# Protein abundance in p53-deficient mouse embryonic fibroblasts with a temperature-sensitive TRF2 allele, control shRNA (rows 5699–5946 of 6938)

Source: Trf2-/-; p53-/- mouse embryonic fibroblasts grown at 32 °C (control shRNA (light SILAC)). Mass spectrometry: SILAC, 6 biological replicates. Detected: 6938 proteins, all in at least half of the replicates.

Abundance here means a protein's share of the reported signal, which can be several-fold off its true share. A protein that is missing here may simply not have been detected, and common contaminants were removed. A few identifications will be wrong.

rank	gene name	name	share (ppm)
5699	Ankzf1	tRNA endonuclease ANKZF1	1.7
5700	Znrf2	E3 ubiquitin-protein ligase ZNRF2	1.7
5701	Pafah2	Platelet-activating factor acetylhydrolase 2, cytoplasmic	1.7
5702	Wdr45	WD repeat domain phosphoinositide-interacting protein 4	1.7
5703	Max	Protein max	1.6
5704	Tprn	Taperin	1.6
5705	Plxna2	Plexin-A2	1.6
5706	Zfp91	E3 ubiquitin-protein ligase ZFP91	1.6
5707	Dxo	Decapping and exoribonuclease protein	1.6
5708	Ift80	Intraflagellar transport protein 80 homolog	1.6
5709	Cxadr	Coxsackievirus and adenovirus receptor homolog	1.6
5710	Chpf2	Hexosyltransferase	1.6
5711	Spen	Msx2-interacting protein	1.6
5712	Accs	1-aminocyclopropane-1-carboxylate synthase-like protein 1	1.6
5713	Rcbtb1	RCC1 and BTB domain-containing protein 1	1.6
5714	Rbm38/Rbm24	RNA-binding protein 38	1.6
5715	Slc30a6	Zinc transporter 6	1.6
5716	Zcrb1	Zinc finger CCHC-type and RNA-binding motif-containing protein 1	1.6
5717	Avil	Advillin	1.6
5718	Nfatc2ip	NFATC2-interacting protein	1.6
5719	Lin54	Protein lin-54 homolog	1.6
5720	S100a1	Protein S100-A1	1.6
5721	Acss2	Acetyl-coenzyme A synthetase, cytoplasmic	1.6
5722	Fam171a2	Protein FAM171A2	1.6
5723	Sfxn2	Sideroflexin-2	1.6
5724	Retreg2	Reticulophagy regulator 2	1.6
5725	Acox3	Peroxisomal acyl-coenzyme A oxidase 3	1.6
5726	Zfp292	Zinc finger protein 292	1.6
5727	Trdmt1	tRNA (cytosine(38)-C(5))-methyltransferase	1.6
5728	Rhod	Rho-related GTP-binding protein RhoD	1.6
5729	Coq8b	Atypical kinase COQ8B, mitochondrial	1.6
5730	Inpp5b	Type II inositol 1,4,5-trisphosphate 5-phosphatase	1.6
5731	Evi5l	Ecotropic viral integration site 5 like	1.6
5732	Ube3d	E3 ubiquitin-protein ligase E3D	1.6
5733	Glt8d2	Glycosyltransferase 8 domain-containing protein 2	1.6
5734	Stxbp2	Syntaxin-binding protein 2	1.6
5735	Aspm	Abnormal spindle-like microcephaly-associated protein homolog	1.6
5736	Spdl1	Protein Spindly	1.6
5737	Tubgcp5	Gamma-tubulin complex component 5	1.6
5738	Smarcd3	SWI/SNF-related matrix-associated actin-dependent regulator of chromatin subfamily D member 3	1.6
5739	Pknox1	Homeobox protein PKNOX1	1.6
5740	Rpl37	Large ribosomal subunit protein eL37	1.6
5741	Pet117	Protein PET117 homolog, mitochondrial	1.6
5742	Chd2	Chromodomain-helicase-DNA-binding protein 2	1.6
5743	Sdc4	Syndecan-4	1.6
5744	Stx16	Syntaxin-16	1.6
5745	Oscp1	Protein OSCP1	1.6
5746	Nsmaf	Protein FAN	1.6
5747	Ube3b	Ubiquitin-protein ligase E3B	1.6
5748	Rap2a	Ras-related protein Rap-2a	1.6
5749	Spindoc	Spindlin interactor and repressor of chromatin-binding protein	1.6
5750	Ube2j2	Ubiquitin-conjugating enzyme E2 J2	1.6
5751	Abraxas1	BRCA1-A complex subunit Abraxas 1	1.6
5752	Fabp4	Fatty acid-binding protein, adipocyte	1.5
5753	Prrx2	Paired mesoderm homeobox protein 2	1.5
5754	Trub1	Pseudouridylate synthase TRUB1	1.5
5755	Usp25	Ubiquitin carboxyl-terminal hydrolase 25	1.5
5756	Trim27	Zinc finger protein RFP	1.5
5757	Cep192	Centrosomal protein 192	1.5
5758	Pask	PAS domain-containing serine/threonine-protein kinase	1.5
5759	Zcchc24	Zinc finger CCHC domain-containing protein 24	1.5
5760	Hgfac	Hepatocyte growth factor activator serine protease	1.5
5761	Senp1	Sentrin-specific protease 1	1.5
5762	Akr1c14	3-alpha-hydroxysteroid dehydrogenase type 1	1.5
5763	Ino80	Chromatin-remodeling ATPase INO80	1.5
5764	Slc25a15	Mitochondrial ornithine transporter 1	1.5
5765	Abcc5	ATP-binding cassette sub-family C member 5	1.5
5766	Hmg20b	SWI/SNF-related matrix-associated actin-dependent regulator of chromatin subfamily E member 1-related	1.5
5767	Uvrag	UV radiation resistance-associated protein	1.5
5768	Gabpb1	GA-binding protein subunit beta-1	1.5
5769	Pus3	tRNA pseudouridine(38/39) synthase	1.5
5770	Tsen54	tRNA-splicing endonuclease subunit Sen54	1.5
5771	Aptx	Aprataxin	1.5
5772	Nsl1	Kinetochore-associated protein NSL1 homolog	1.5
5773	Ube2a	Ubiquitin-conjugating enzyme E2 A	1.5
5774	Olfr1283	Olfactory receptor	1.5
5775	Smg5	Nonsense-mediated mRNA decay factor SMG5	1.5
5776	Tmem186	Transmembrane protein 186	1.5
5777	Kdm4b	Lysine-specific demethylase 4B	1.5
5778	Card19	Caspase recruitment domain-containing protein 19	1.5
5779	Nagpa	N-acetylglucosamine-1-phosphodiester alpha-N-acetylglucosaminidase	1.5
5780	Banp	Protein BANP	1.5
5781	Kif5c	Kinesin heavy chain isoform 5C	1.5
5782	Nudt19	Acyl-coenzyme A diphosphatase NUDT19	1.5
5783	Tatdn3	Putative deoxyribonuclease TATDN3	1.5
5784	Mgmt	Methylated-DNA--protein-cysteine methyltransferase	1.5
5785	Pxmp4	Peroxisomal membrane protein 4	1.5
5786	Afg1l	AFG1-like ATPase	1.5
5787	Fam168a	Protein FAM168A	1.5
5788	Atg9a	Autophagy-related protein 9A	1.5
5789	Trnau1ap	tRNA selenocysteine 1-associated protein 1	1.5
5790	Bbip1	BBSome interacting protein 1	1.5
5791	Stk17b	Serine/threonine-protein kinase 17B	1.5
5792	Znf281	Zinc finger protein 281	1.5
5793	Tbc1d2	TBC1 domain family member 2A	1.5
5794	Slbp	Histone RNA hairpin-binding protein	1.5
5795	Dmac2l	ATP synthase subunit s, mitochondrial	1.5
5796	Ca12	Carbonic anhydrase 12	1.5
5797	Cmip	C-Maf-inducing protein	1.5
5798	Samtor	S-adenosylmethionine sensor upstream of mTORC1	1.5
5799	Chd1l	Chromodomain-helicase-DNA-binding protein 1-like	1.5
5800	Cnot6l	CCR4-NOT transcription complex subunit 6-like	1.5
5801	Zeb2	Zinc finger E-box-binding homeobox 2	1.5
5802	Ypel5	Protein yippee-like 5	1.5
5803	Pnisr	Arginine/serine-rich protein PNISR	1.5
5804	Anapc16	Anaphase-promoting complex subunit 16	1.5
5805	Nrn1	Neuritin	1.5
5806	Slc1a3	Excitatory amino acid transporter 1	1.5
5807	Gas2l3	GAS2-like protein 3	1.5
5808	Sac3d1	SAC3 domain-containing protein 1	1.5
5809	Ciao2a	Cytosolic iron-sulfur assembly component 2A	1.5
5810	Fam117b	Protein FAM117B	1.5
5811	Clcn7	H(+)/Cl(-) exchange transporter 7	1.4
5812	Phospho2	Pyridoxal phosphate phosphatase PHOSPHO2	1.4
5813	Med11	Mediator of RNA polymerase II transcription subunit 11	1.4
5814	Gtpbp2	GTP-binding protein 2	1.4
5815	Tysnd1	Peroxisomal leader peptide-processing protease	1.4
5816	Cldnd1	Claudin domain-containing protein 1	1.4
5817	Slc9a6	Sodium/hydrogen exchanger 6	1.4
5818	Trim26	Tripartite motif-containing protein 26	1.4
5819	Ndufa3	NADH dehydrogenase [ubiquinone] 1 alpha subcomplex subunit 3	1.4
5820	Tdrkh	Tudor and KH domain-containing protein	1.4
5821	Ift172	Intraflagellar transport protein 172 homolog	1.4
5822	Tyw5	tRNA wybutosine-synthesizing protein 5	1.4
5823	Srxn1	Sulfiredoxin-1	1.4
5824	Sorbs1	Sorbin and SH3 domain-containing protein 1	1.4
5825	Prr11	Proline-rich protein 11	1.4
5826	Timmdc1	Complex I assembly factor TIMMDC1, mitochondrial	1.4
5827	Tada1	Transcriptional adapter 1	1.4
5828	Nrde2	Nuclear exosome regulator NRDE2	1.4
5829	Taf5	Transcription initiation factor TFIID subunit 5	1.4
5830	Pla2g7	Platelet-activating factor acetylhydrolase	1.4
5831	Exd2	Exonuclease 3'-5' domain-containing protein 2	1.4
5832	Txnrd2	Thioredoxin reductase 2, mitochondrial	1.4
5833	Rnd3	Rho-related GTP-binding protein RhoE	1.4
5834	Rab2b	Ras-related protein Rab-2B	1.4
5835	Tacc1	Transforming acidic coiled-coil-containing protein 1	1.4
5836	Pgm5	Phosphoglucomutase-like protein 5	1.4
5837	Cwc25	Pre-mRNA-splicing factor CWC25 homolog	1.4
5838	Mettl27	Methyltransferase like 27	1.4
5839	Npnt	Nephronectin	1.4
5840	Isg15	Ubiquitin-like protein ISG15	1.4
5841	Sufu	Suppressor of fused homolog	1.4
5842	Ring1	E3 ubiquitin-protein ligase RING1	1.4
5843	Oxsm	3-oxoacyl-[acyl-carrier-protein] synthase, mitochondrial	1.4
5844	Cd82	CD82 antigen	1.4
5845	Vnn1	Pantetheinase	1.4
5846	Fra10ac1	Protein FRA10AC1 homolog	1.4
5847	Mtmr14	Phosphatidylinositol-3,5-bisphosphate 3-phosphatase MTMR14	1.4
5848	Ror2	Tyrosine-protein kinase transmembrane receptor ROR2	1.4
5849	Tmub1	Transmembrane and ubiquitin-like domain-containing protein 1	1.4
5850	Casp2	Caspase-2	1.4
5851	Nid2	Nidogen-2	1.4
5852	Shprh	E3 ubiquitin-protein ligase SHPRH	1.4
5853	D17h6s53e	Uncharacterized protein C6orf47 homolog	1.4
5854	Def8	Differentially expressed in FDCP 8	1.4
5855	Pcgf2	Polycomb group RING finger protein 2	1.4
5856	Tsc22d4	TSC22 domain family protein 4	1.4
5857	Stard5	StAR-related lipid transfer protein 5	1.4
5858	Ccm2	Cerebral cavernous malformations protein 2 homolog	1.4
5859	Kif13a	Kinesin-like protein KIF13A	1.4
5860	Pdcd2l	Programmed cell death protein 2-like	1.4
5861	Gorasp1	Golgi reassembly-stacking protein 1	1.4
5862	Dcaf5	DDB1- and CUL4-associated factor 5	1.4
5863	Ap5z1	AP-5 complex subunit zeta-1	1.4
5864	Dusp11	RNA/RNP complex-1-interacting phosphatase	1.4
5865	Synj1	Synaptojanin-1	1.4
5866	Sppl2a	Signal peptide peptidase-like 2A	1.4
5867	Trappc6a	Trafficking protein particle complex subunit 6A	1.4
5868	Gatc	Glutamyl-tRNA(Gln) amidotransferase subunit C, mitochondrial	1.4
5869	Atf2	Cyclic AMP-dependent transcription factor ATF-2	1.4
5870	Jmy	Junction-mediating and -regulatory protein	1.4
5871	Znf703	Zinc finger protein 703	1.4
5872	Foxred1	FAD-dependent oxidoreductase domain-containing protein 1	1.3
5873	Endod1	Endonuclease domain-containing 1 protein	1.3
5874	Glul	Glutamine synthetase	1.3
5875	Zfyve27	Protrudin	1.3
5876	Pacc1	Proton-activated chloride channel	1.3
5877	Q9D9H8	Mitochondrial protein C2orf69 homolog	1.3
5878	Mad2l1bp	MAD2L1-binding protein	1.3
5879	Ube2f	NEDD8-conjugating enzyme UBE2F	1.3
5880	Auh	Methylglutaconyl-CoA hydratase, mitochondrial	1.3
5881	Dhcr24	Delta(24)-sterol reductase	1.3
5882	Loxl4	Lysyl oxidase homolog 4	1.3
5883	Kdm5b	Lysine-specific demethylase 5B	1.3
5884	Zfand2b	AN1-type zinc finger protein 2B	1.3
5885	Tor3a	Torsin-3A	1.3
5886	Dhrsx	Polyprenol dehydrogenase	1.3
5887	Bbx	HMG box transcription factor BBX	1.3
5888	B3gat3	Galactosylgalactosylxylosylprotein 3-beta-glucuronosyltransferase 3	1.3
5889	Msl3	MSL complex subunit 3	1.3
5890	Slc35b1	Solute carrier family 35 member B1	1.3
5891	Dnajb2	DnaJ homolog subfamily B member 2	1.3
5892	Pigx	GPI alpha-1,4-mannosyltransferase I, stabilizing subunit	1.3
5893	Cdh3	Cadherin-3	1.3
5894	Nav3	Neuron navigator 3	1.3
5895	Sox5	Transcription factor SOX-5	1.3
5896	Usf1	Upstream stimulatory factor 1	1.3
5897	Kif16b	Kinesin-like protein KIF16B	1.3
5898	Ift70b/Ift70a2	Intraflagellar transport protein 70B	1.3
5899	Gdap2	Ganglioside-induced differentiation-associated protein 2	1.3
5900	Smim14	Small integral membrane protein 14	1.3
5901	Smc6	Structural maintenance of chromosomes protein 6	1.3
5902	Cd99	CD99 antigen	1.3
5903	Parp12	Protein mono-ADP-ribosyltransferase PARP12	1.3
5904	Ptpn21	Tyrosine-protein phosphatase non-receptor type 21	1.3
5905	Armcx1	Armadillo repeat-containing X-linked protein 1	1.3
5906	Cant1	Soluble calcium-activated nucleotidase 1	1.3
5907	Fmnl2	Formin-like protein 2	1.3
5908	Ttc19	Tetratricopeptide repeat protein 19, mitochondrial	1.3
5909	Bod1	Biorientation of chromosomes in cell division protein 1	1.3
5910	Sh3d19	SH3 domain-containing protein 19	1.3
5911	Rmnd5a	E3 ubiquitin-protein ligase RMND5A	1.3
5912	Mga	MAX gene-associated protein	1.3
5913	Lbh	Protein LBH	1.3
5914	Ccdc9	Coiled-coil domain-containing protein 9	1.3
5915	Tada3	Transcriptional adapter 3	1.3
5916	Ing4	Inhibitor of growth protein 4	1.3
5917	Cyp39a1	24-hydroxycholesterol 7-alpha-hydroxylase	1.3
5918	Tarbp2	RISC-loading complex subunit TARBP2	1.3
5919	Nus1	Dehydrodolichyl diphosphate synthase complex subunit Nus1	1.3
5920	Coq7	NADPH-dependent 3-demethoxyubiquinone 3-hydroxylase, mitochondrial	1.3
5921	Gstcd	Glutathione S-transferase C-terminal domain-containing protein	1.3
5922	Sh3bp5l	SH3 domain-binding protein 5-like	1.3
5923	Mtg1	Mitochondrial ribosome-associated GTPase 1	1.3
5924	Mnt	Max-binding protein MNT	1.3
5925	Rlim	E3 ubiquitin-protein ligase RLIM	1.3
5926	Zdhhc6	Palmitoyltransferase ZDHHC6	1.3
5927	Prkar1b	cAMP-dependent protein kinase type I-beta regulatory subunit	1.3
5928	Dusp12	Dual specificity protein phosphatase 12	1.3
5929	Gtf2a1	Transcription initiation factor IIA subunit 1	1.3
5930	Maz	Myc-associated zinc finger protein	1.3
5931	Nek6	Serine/threonine-protein kinase Nek6	1.3
5932	Mif4gd	MIF4G domain-containing protein	1.3
5933	Apba3	Amyloid-beta A4 precursor protein-binding family A member 3	1.3
5934	Abl1	Tyrosine-protein kinase ABL1	1.3
5935	Nkiras2	NF-kappa-B inhibitor-interacting Ras-like protein 2	1.3
5936	Gspt2	Eukaryotic peptide chain release factor GTP-binding subunit ERF3B	1.3
5937	P2rx4	P2X purinoceptor 4	1.3
5938	Dync2i1	Cytoplasmic dynein 2 intermediate chain 1	1.3
5939	Ankib1	Ankyrin repeat and IBR domain-containing protein 1	1.3
5940	Tmem59	Transmembrane protein 59	1.3
5941	Bbs2	BBSome complex member BBS2	1.3
5942	Bcor	BCL-6 corepressor	1.3
5943	Maf1	Repressor of RNA polymerase III transcription MAF1 homolog	1.2
5944	Secisbp2l	Selenocysteine insertion sequence-binding protein 2-like	1.2
5945	Ddhd1	Phospholipase DDHD1	1.2
5946	Bmi1	Polycomb complex protein BMI-1	1.2